Ndufaf1 (Complex I intermediate-associated protein 30, mitochondrial), Mus musculus

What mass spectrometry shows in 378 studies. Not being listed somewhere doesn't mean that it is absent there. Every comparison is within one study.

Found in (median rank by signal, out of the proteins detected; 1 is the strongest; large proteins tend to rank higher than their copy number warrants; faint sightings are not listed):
kidney tubules	no. 750 of 6100 (2 studies, 720 to 790)
NSC-34 cells	no. 920 of 6300 (1 study)
hepatocytes	no. 1000 of 6600 (3 studies, 860 to 1800)
N9 microglia	no. 1100 of 6300 (1 study)
cardiomyocytes	no. 890 of 3900 (2 studies, 760 to 1000)
diaphragm	no. 1300 of 6100 (1 study)
colon epithelium (Mus musculus with Citrobacter rodentium)	no. 1400 of 6300 (1 study)
right ventricle	no. 1200 of 4900 (3 studies, 1200 to 1300)
brown adipose tissue	no. 1200 of 4500 (10 studies, middle half 910 to 1500)
Hepa 1-6 cells	no. 1600 of 7800 (1 study)
gastric epithelial cells	no. 1200 of 4400 (1 study)
adipose tissue	no. 1500 of 6500 (1 study)
skeletal muscle fibers	no. 790 of 1800 (1 study)
quadriceps muscle	no. 1200 of 4000 (3 studies, 1200 to 2200)
left ventricle	no. 1400 of 4900 (4 studies, 1100 to 1900)
hematopoietic progenitor cells	no. 1700 of 6600 (1 study)
muscle-tendon junction	no. 1200 of 3400 (1 study)
cortical astrocytes	no. 1700 of 6500 (1 study)
colon epithelial cells	no. 1600 of 5800 (4 studies, 1300 to 2300)
bone marrow inflammatory monocytes	no. 1800 of 6700 (1 study)
C2C12 myotubes	no. 1600 of 5300 (2 studies, 1600 to 1700)
soleus muscle	no. 1600 of 4900 (4 studies, 1400 to 2100)
MH22a cells	no. 1800 of 6300 (1 study)
hepatoma cells	no. 2200 of 8600 (1 study)
left atrium	no. 1700 of 5300 (2 studies, 1600 to 1800)
heart	no. 1500 of 4100 (27 studies, middle half 1000 to 1900)
heart left ventricle	no. 1500 of 4200 (3 studies, 960 to 1700)
activated CD4+ T cells	no. 1600 of 4600 (2 studies, 1300 to 2000)
Th17 cells	no. 2000 of 6000 (1 study)
right atrium	no. 1900 of 5500 (2 studies, 1800 to 2000)
spermatocytes	no. 2200 of 7000 (1 study)
naive CD4+ T cells	no. 1600 of 3800 (1 study)
cancer-associated fibroblasts	no. 2000 of 5500 (1 study)
cultured hippocampal neurons	no. 1900 of 4400 (1 study)
B cells	no. 2500 of 7500 (1 study)
small intestine epithelium	no. 2000 of 4900 (1 study)
kidney	no. 2100 of 5500 (20 studies, middle half 1500 to 2400)
tendon	no. 1700 of 3600 (1 study)
B16-F10 cells	no. 2500 of 7400 (1 study)
gastrocnemius muscle	no. 2000 of 4700 (2 studies, 1900 to 2000)
tibialis anterior muscle	no. 1500 of 2800 (1 study)
epididymal white adipose tissue	no. 2300 of 6200 (3 studies, 2000 to 3400)
skeletal muscle	no. 1800 of 3700 (10 studies, middle half 1400 to 2400)
dorsal root ganglion	no. 2700 of 7900 (3 studies, 1800 to 3600)
thalamus	no. 2800 of 8800 (1 study)
Th2 cells	no. 2600 of 7200 (2 studies, 2000 to 3200)
intestinal epithelial cells	no. 2600 of 7300 (1 study)
liver	no. 2300 of 5300 (59 studies, middle half 1800 to 2700)
small intestine	no. 2400 of 6000 (2 studies, 2000 to 2800)
Neuro-2a cells	no. 2700 of 7200 (2 studies, 2400 to 2900)
Y1 cells	no. 1800 of 3400 (1 study)
brain endothelial cells	no. 2700 of 7200 (1 study)
forebrain	no. 2800 of 7600 (1 study)
fibroblasts	no. 2900 of 7900 (1 study)
mIMCD3 cells	no. 2400 of 5400 (1 study)
KP-1 cells	no. 2000 of 3600 (1 study)
AML12 cells	no. 2200 of 4100 (3 studies, 490 to 3800)
cortical cultures	no. 2200 of 4200 (1 study)
lymph node T cells	no. 2900 of 7000 (1 study)
glomeruli	no. 3400 of 9700 (1 study)
muscle stem cells	no. 2700 of 5900 (2 studies, 2100 to 3200)
cerebral cortex	no. 2900 of 6800 (7 studies, 2200 to 4600)
spinal cord stem cell cultures	no. 2400 of 4900 (1 study)
glomerulus	no. 2500 of 5100 (2 studies, 2300 to 2700)
CD4+ T cells	no. 3000 of 7400 (3 studies, 3000 to 3100)
cortical cultures (Mus musculus with Human alphaherpesvirus 1)	no. 2300 of 4100 (1 study)
ML-1 cells	no. 3000 of 7000 (1 study)
primary neurons	no. 3400 of 9200 (1 study)
ovary	no. 3000 of 6900 (2 studies, 2800 to 3200)
hippocampal neurons	no. 3100 of 7300 (2 studies, 2800 to 3300)
KPK cells	no. 2200 of 3700 (1 study)
pancreatic cancer organoids	no. 2600 of 5100 (1 study)
podocytes	no. 3100 of 7400 (1 study)
heart infarct border zone	no. 2000 of 2900 (1 study)
cortical neurons	no. 3000 of 6500 (4 studies, 2900 to 3400)
immortalized bone marrow-derived macrophages	no. 2800 of 5700 (2 studies, 2400 to 3100)
retina	no. 3000 of 6700 (4 studies, 2500 to 4700)
subcutaneous adipose tissue	no. 3500 of 8700 (1 study)
cytotoxic T cells	no. 3000 of 6700 (4 studies, 2500 to 3700)
immortalized macrophages	no. 2600 of 4900 (1 study)
hippocampus	no. 2700 of 5200 (19 studies, middle half 2300 to 3100)
IMG microglial cells	no. 3400 of 7700 (2 studies, 2100 to 4700)
skin fibroblasts	no. 2900 of 5400 (1 study)
brain	no. 3000 of 6000 (23 studies, middle half 2300 to 3700)
lung fibroblasts	no. 3300 of 7100 (1 study)
liver-recruited macrophages	no. 2700 of 4600 (1 study)
CD8+ T cells	no. 3300 of 6900 (8 studies, middle half 3100 to 3900)
gonadal adipose tissue	no. 3100 of 6400 (1 study)
cerebellum	no. 3200 of 6500 (4 studies, 2300 to 4400)
pluripotent stem cells	no. 3300 of 7000 (1 study)
colon	no. 3800 of 8800 (3 studies, 2900 to 4900)
muscle	no. 2400 of 3500 (1 study)
testis	no. 3700 of 8400 (3 studies, 3400 to 5200)
primary hepatocytes	no. 2800 of 4900 (2 studies, 2700 to 3000)
aorta	no. 2600 of 4200 (2 studies, 2400 to 2900)
embryonic stem cells	no. 3100 of 5700 (12 studies, middle half 2600 to 3600)
splenic red pulp macrophages	no. 3300 of 6400 (1 study)
activated splenocytes	no. 2900 of 5000 (1 study)
somites	no. 3600 of 7500 (1 study)
blood progenitor cells	no. 3800 of 8300 (1 study)
LM3 cells	no. 3200 of 5800 (1 study)
large intestine	no. 3600 of 7300 (1 study)
primary myoblasts	no. 3000 of 5000 (2 studies, 2400 to 3500)
pancreas	no. 3600 of 7400 (2 studies)
striatum	no. 3400 of 6700 (4 studies, 2000 to 4300)
prefrontal cortex	no. 3100 of 5600 (4 studies, 2500 to 3900)
visceral adipose tissue	no. 3900 of 8700 (1 study)
RAW264.7 cells	no. 3100 of 5300 (3 studies, 1900 to 3900)
activated B cells	no. 3700 of 7800 (2 studies, 3600 to 3800)
T cells	no. 3500 of 6800 (2 studies)
thoracic aorta	no. 3800 of 7900 (1 study)
pancreatic islets	no. 3900 of 8400 (3 studies, 2000 to 5100)
gonadal white adipocytes	no. 3800 of 7600 (1 study)
embryonic fibroblasts	no. 3600 of 6800 (11 studies, middle half 2800 to 4200)
hypothalamus	no. 3600 of 6700 (4 studies, 3400 to 3800)
intestinal organoids	no. 3200 of 5300 (2 studies, 3100 to 3300)
kidney medullary cells	no. 2800 of 4200 (1 study)
anterior presomitic mesoderm	no. 3800 of 7500 (1 study)
Pfa1 cells	no. 2800 of 4100 (1 study)
cortical neurons (Mus musculus with West Nile virus)	no. 3100 of 4800 (1 study)
spermatogonia	no. 3800 of 7300 (1 study)
gastruloids	no. 3300 of 5500 (1 study)
BV-2 cells	no. 3500 of 6200 (3 studies, 3100 to 4100)
J774A.1 cells	no. 3500 of 5900 (1 study)
posterior presomitic mesoderm	no. 3900 of 7400 (1 study)
B16 cells	no. 3400 of 5600 (1 study)
small cell lung cancer cells	no. 3500 of 5700 (1 study)
BMA3.1A7 cells	no. 3400 of 5500 (1 study)
pericytes	no. 3300 of 5000 (1 study)
proximal colon	no. 3600 of 5900 (1 study)
subcutaneous white adipose tissue	no. 3700 of 6100 (3 studies, 2900 to 3700)
astrocytes	no. 3900 of 6800 (2 studies, 2700 to 5100)
Ba/F3 cells	no. 3600 of 5700 (1 study)
distal colon	no. 3700 of 6000 (1 study)
stomach	no. 4300 of 7700 (3 studies, 3500 to 4400)
spleen	no. 4400 of 8100 (5 studies, 3500 to 5400)
lung	no. 4600 of 8800 (4 studies, 3000 to 6300)
midbrain	no. 3500 of 5100 (1 study)
LLC cells	no. 3600 of 5500 (1 study)
C2C12 cells	no. 4200 of 7200 (1 study)
MEF cells	no. 3500 of 5100 (1 study)
ileum	no. 3900 of 6100 (1 study)
bone marrow-derived macrophages	no. 4200 of 7000 (2 studies, 4100 to 4300)
cultured microglia	no. 4200 of 7000 (1 study)
tenocytes	no. 4000 of 6200 (1 study)
CGR8 cells	no. 4000 of 6000 (1 study)
NIH-3T3 cells	no. 4300 of 6800 (2 studies, 4200 to 4300)
round spermatids	no. 4300 of 7000 (1 study)
E0771 cells	no. 4000 of 6000 (1 study)
thymus	no. 4600 of 7900 (2 studies, 4400 to 4900)
pancreatic cancer cells	no. 4500 of 7100 (1 study)
mini-oocytes	no. 4200 of 6000 (1 study)
cortex	no. 4400 of 6700 (1 study)
cardiac outflow tract	no. 4300 of 6200 (1 study)
γδT17 cells	no. 4200 of 6100 (1 study)
embryo head	no. 4700 of 7400 (1 study)
peritoneal macrophages	no. 4500 of 6800 (1 study)
kidney glomerulus	no. 5300 of 8800 (1 study)
spinal cord macrophages	no. 5200 of 8400 (1 study)
intestine	no. 5100 of 8000 (1 study)
MIN6 cells	no. 5700 of 8300 (1 study)

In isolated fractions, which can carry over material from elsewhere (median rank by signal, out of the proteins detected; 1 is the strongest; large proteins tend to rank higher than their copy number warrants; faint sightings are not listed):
kidney tubular epithelial cells, mitochondria	no. 240 of 1400 (1 study)
brown adipocytes, mitochondria	no. 470 of 3200 (1 study)
brown adipose tissue, mitochondria	no. 300 of 1300 (4 studies, 230 to 410)
heart, mitochondria	no. 380 of 1700 (3 studies, 350 to 500)
kidney, mitochondria	no. 420 of 1600 (1 study)
heart, membranes	no. 780 of 4900 (1 study)
heart left ventricle, soluble fraction	no. 1200 of 5500 (1 study)
mesothelial cells, membranes	no. 1300 of 6000 (1 study)
gastrocnemius muscle, soluble fraction	no. 1200 of 4300 (1 study)
hippocampus, synaptosomes	no. 1700 of 8100 (1 study)
cerebral cortex, synaptosomes	no. 1900 of 8100 (1 study)
bone marrow, membranes	no. 2500 of 8900 (1 study)

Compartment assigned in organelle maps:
mitochondrion	cortical neurons, E14TG2a cells

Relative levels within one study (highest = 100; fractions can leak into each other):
brown adipose tissue mitochondria 100, heart mitochondria 42, kidney mitochondria 40, liver mitochondria 26
kidney 100, lung 10, spleen 1, thymus 1
BV-2 cells 100, cultured microglia 40, microglia 10
kidney 100, liver 76, brain 56
heart 100, small intestine 52, skeletal muscle 50, kidney 50, down to lung 14
dorsal root ganglion 100, dorsal spinal cord 68, paw skin 21, sciatic nerve 21
fractions of 4T1 cells: motile vesicles 100, blebbisomes 75, 2800 g pellet 30, large extracellular vesicles 9

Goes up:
mouse oocytes and preimplantation embryos | 8-cell embryo vs 4-cell embryo | quantified only in 8-cell (n=3)
primary B cells from mouse lymph nodes, activated in culture | rapamycin vs no rapamycin, both with anti-IgM + anti-CD40 + IL-4 | 2.3-fold (n=3)
primary B cells from mouse lymph nodes | activated vs naive | 2.8-fold (n=3)
CD19+ B cells sorted from lymph nodes of adult C57BL/6 mice | LPS and IL-4 (24 h) vs naive | 2.5-fold (n=3)
B cells purified from lymph nodes of adult C57BL/6 mice | anti-CD40 (40 h) vs naive | 2-fold (n=3)
B cells purified from lymph nodes of adult C57BL/6 mice | anti-CD40 + IL-4 (40 h) vs naive | 3-fold (n=3)
B cells purified from lymph nodes of adult C57BL/6 mice | anti-IgM (40 h) vs naive | 2.4-fold (n=3)
B cells purified from lymph nodes of adult C57BL/6 mice | anti-IgM + anti-CD40 (40 h) vs naive | 2.8-fold (n=3); this study has 2 more such comparisons
biceps femoris muscle of young mice | voluntary wheel running vs sedentary, male mice at ZT4 | 1.5-fold (n=3)
primary CD4+ T cells from mice transduced with an empty vector | CD3/CD28 activation for 48 h vs non-stimulated, empty vector | 1.6-fold (n=4)
mouse embryonic fibroblasts and early iPSC colonies during reprogramming with Yamanaka factors | CYLD-deficient vs wild-type, day 4 of reprogramming | 1.6-fold (n=3)
immortalized mouse embryonic fibroblasts | Lonp1 siRNA knockdown (48 h) vs non-targeting siRNA | quantified only in LONP1 KD (n=3)
immortalized mouse embryonic fibroblasts | Clpp knockout plus Lonp1 knockdown vs control | quantified only in CLPP KO + LONP1 KD (n=3)
immortalized mouse embryonic fibroblasts | Lonp1 siRNA knockdown vs non-targeting siRNA, both in Clpp knockout cells | quantified only in CLPP KO + LONP1 KD (n=3)
gastrocnemius muscle of adult male mice | COX10 knockout vs wild type | 1.8-fold (n=3)
Percoll-purified mitochondria from hearts of mice | Lrpprc knockout vs control | 1.6-fold (n=3)
immortalized mouse macrophages (wild type) | LPS (6 h) vs untreated | 1.9-fold (n=3)
immortalized mouse macrophages (wild type) | LPS (24 h) vs untreated | 1.8-fold (n=3)
kidney of C57BL/6J mice | 4 weeks vs 1 week of age | 1.9-fold (n=10)
liver of male C57BL/6 mice | NPLC0393 vs no NPLC0393, both with CCl4 | 1.5-fold (n=3)
liver of C57BL/6J mice | 4 weeks vs 1 week of age | 2.1-fold (n=10)
liver of mice | liver-specific Lonp1 knockout vs wild type | 2.8-fold (n=3)
quiescent primary lung fibroblasts from mice, grown to confluence in culture | 32 °C vs 37 °C, both in 350 mOsm/l medium | 1.4-fold (n=2)
primary hepatocytes isolated from liver of adult male C57BL/6NTac mice and 2D-cultured vs liver of adult male C57BL/6NTac mice | 24 h 2D culture of primary hepatocytes vs whole liver | quantified only in Cultured 24 h (n=8)
subcutaneous white adipose tissue of male C57BL/6J mice | cold (5 °C) vs thermoneutral (30 °C), 3 weeks | 2.9-fold (n=5)

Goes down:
C2C12 mouse myotubes | sorafenib vs DMSO | 2.1-fold (n=3)
heart tissue of mice | heterozygous Chchd10 mutant knock-in vs wild type | 1.4-fold (n=4)
NP-40 soluble fraction of left ventricles of 14-17 week old mice | Rbm20 R636Q knock-in vs wild type | 1.4-fold (n=6)
kidney of adult mice | unilateral ureteral obstruction vs sham operation | 3.5-fold (n=5)
liver of male C57BL/6 mice | CCl4 vs olive oil control | 1.5-fold (n=3)
liver tissue of adult male C57BL/6N mice on a high-fat diet | IMT vs vehicle, both on a high-fat diet | 1.9-fold (n=3)
ultrapure mitochondria isolated from liver of adult male C57BL/6N mice on a high-fat diet | IMT vs vehicle, both on a high-fat diet | 1.7-fold (n=3)
cytoplasmic fraction of livers from 3-month-old C57BL/6 mice | hepatocyte-specific Atg7 knockout vs control | 4.5-fold
liver of adult male CD2F1 mice | C26 tumour-bearing cachexia vs PBS control, both vehicle-treated | 1.7-fold (n=4)
cultured primary mouse mast cells | IL-4 vs untreated | 1.9-fold (n=4)
cultured primary mouse mast cells | IgE and IL-4 vs untreated | 2.1-fold (n=4)
cultured primary mouse mast cells | IL-4 and IL-33 vs untreated | 1.7-fold (n=4)
cultured primary mouse mast cells | IgE, IL-4 and IL-33 vs untreated | 1.8-fold (n=4)
mouse MH22a hepatoma cells | tirapazamine-resistant subline (kept in 5 µM tirapazamine) vs parental line | 1.3-fold (n=3)
oocytes isolated from mouse ovaries | postnatal day 5 vs day 2 | 3.3-fold (n=6)
outer nuclear layer of retinas from 2.5-month-old mice | rod-specific Vhl knockout vs control | 4.1-fold (n=6)
right ventricle of mice | Pkp2 conditional knockout vs control | 1.4-fold (n=5)
skeletal muscle of C57BL/6N mice | CAG-TFAM overexpression vs control | 2-fold (n=4)

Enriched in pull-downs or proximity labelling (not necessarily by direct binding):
anti-FLAG pull-downs from Atg7 knockout mouse embryonic fibroblasts | ATG7(2) pull-down vs empty vector pull-down | quantified only in ATG7(2) bait (n=3)
antibody-guided proximity-labeling pull-downs from mouse RAW264.7 macrophage cells | SSBP1 antibody vs PABPC1 antibody | 2.7-fold (n=3)

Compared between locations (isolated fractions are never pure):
extracellular vesicles from mouse 4T1 breast cancer cells | MoVes vs large EVs | 10-fold higher (n=3)
Mus musculus mitochondria | heart vs brown adipose tissue | 2.2-fold lower (n=5)
Mus musculus | kidney vs brain | 1.5-fold higher (n=2)
Mus musculus | kidney vs brain | 1.8-fold higher (n=2)
hepatocytes sorted by CD73 and E-cadherin from mouse liver | lobule layer 8 vs lobule layer 1 | 1.9-fold lower (n=5)
Mus musculus | liver vs brain | 1.4-fold higher (n=2)
Mus musculus | lung vs kidney | 11-fold lower (n=3)
Mus musculus nuclear extract | lung vs liver, ZT10 | 2.5-fold lower (n=3)
heart tissue of mice | right atrium vs right ventricle | 1.9-fold lower (n=3)